# Oxct1, Succinyl-CoA:3-ketoacid-coenzyme A transferase, Cricetulus griseus

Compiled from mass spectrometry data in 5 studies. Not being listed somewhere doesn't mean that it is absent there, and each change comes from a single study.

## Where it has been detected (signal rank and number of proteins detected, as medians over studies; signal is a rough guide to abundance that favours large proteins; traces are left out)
* CHO-K1GS cells — no. 200 of 4700 (1 study)
* CHO-K1 cells — no. 540 of 3700 (4 studies, 380 to 1300)
* CHO cells — no. 340 of 1100 (1 study)